## AAEL004076 (Ubiquitin-like modifier-activating enzyme 5), Aedes aegypti

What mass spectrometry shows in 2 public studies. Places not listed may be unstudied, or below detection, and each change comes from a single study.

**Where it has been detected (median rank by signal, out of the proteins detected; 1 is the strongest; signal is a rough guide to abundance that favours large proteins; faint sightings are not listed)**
- midgut [rank 900 of 2900 (1 study)]
- testis (Aedes aegypti with Wolbachia pipientis) [rank 1100 of 2400 (1 study)]

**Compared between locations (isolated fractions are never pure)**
- early embryo vs testis — Aedes aegypti — 4.4x lower (n=3)